## At2g33210, Chaperonin CPN60-like 1, mitochondrial in Arabidopsis thaliana [Q8L7B5]

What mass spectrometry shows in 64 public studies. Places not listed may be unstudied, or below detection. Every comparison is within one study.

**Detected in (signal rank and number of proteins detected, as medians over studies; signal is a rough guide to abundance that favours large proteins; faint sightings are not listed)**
- cell suspension culture  no. 180 of 4800 (1 study)
- seedling (Arabidopsis thaliana with Actinacidiphila bryophytorum)  no. 150 of 2400 (1 study)
- seedling (Arabidopsis thaliana with Actinacidiphila cocklensis)  no. 150 of 2400 (1 study)
- cultured cells  no. 370 of 3500 (3 studies, 260 to 950)
- embryo  no. 360 of 1900 (1 study)
- leaf epidermis (Arabidopsis thaliana with Fusarium graminearum)  no. 580 of 3600 (1 study)
- whole plant  no. 660 of 4500 (4 studies, 150 to 1400)
- leaf epidermis  no. 620 of 3700 (1 study)
- root  no. 770 of 5700 (6 studies, 590 to 3100)
- seedling  no. 640 of 3800 (19 studies, middle half 490 to 800)
- seed  no. 890 of 4600 (2 studies, 770 to 1000)
- leaf  no. 730 of 2600 (13 studies, middle half 640 to 860)
- dry seed  no. 930 of 2800 (1 study)
- mature pollen  no. 1200 of 3700 (1 study)
- rosette  no. 1200 of 3100 (4 studies, 530 to 2100)
- shoot  no. 1400 of 4400 (5 studies, 990 to 4000)

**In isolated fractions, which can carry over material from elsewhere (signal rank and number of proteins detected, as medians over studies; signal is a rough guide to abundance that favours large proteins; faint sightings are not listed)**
- leaf, ammonium sulfate fraction  no. 180 of 1300 (1 study)
- chloroplasts  no. 420 of 3700 (1 study)
- cell suspension culture, soluble fraction  no. 550 of 6000 (1 study)
- hypocotyl, cytosol  no. 530 of 2900 (1 study)
- leaf, membranes  no. 610 of 2600 (1 study)
- seed, polysomes  no. 940 of 5300 (1 study)
- seed, monosomes  no. 1100 of 6300 (1 study)

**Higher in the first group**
- ciaf1-1 mutant vs wild type Col-0 [leaves of mature rosette of Arabidopsis thaliana]: 1.3× (n=2)
- 26 h vs 6 h after imbibition [seeds of Arabidopsis thaliana Col-0]: 6.2× (n=3)
- var1-1 mutant vs wild type, under cold stress at 12 °C [whole Arabidopsis thaliana plants]: 1.6× (n=3)

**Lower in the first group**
- 72 h vs 48 h after imbibition [seeds of Arabidopsis thaliana Col-0]: 1.7× (n=3)

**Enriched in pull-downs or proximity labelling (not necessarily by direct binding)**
- IMTACT affinity-purified vs crude mitochondrial fraction, flower buds [mitochondria from flower buds of Arabidopsis thaliana expressing the IMTACT construct]: 1.7× (n=4)
- MTF BirA mitochondrial pull-down vs wild-type control pull-down [streptavidin pull-downs of mitochondria from Arabidopsis thaliana root cell cultures]: 2.4× (n=3)
- mRACE pull-down of MTF-labelled mitochondria vs wild-type negative control, root cultures [mRACE affinity purifications from Arabidopsis thaliana root cultures]: 2.1× (n=3)
- mRACE pull-down of MTF-labelled mitochondria vs wild-type negative control, seedlings [mRACE affinity purifications from seedlings of Arabidopsis thaliana]: 2.7× (n=4)
- TurboID-ROP6 pull-down vs TurboID-YFP alone, both IAA-treated [streptavidin pull-downs from 7-day-old Arabidopsis thaliana seedlings expressing TurboID-Venus-ROP6 vs streptavidin pull-downs from 7-day-old Arabidopsis thaliana seedlings expressing TurboID-YFP]: quantified only in ROP6 IAA (n=3)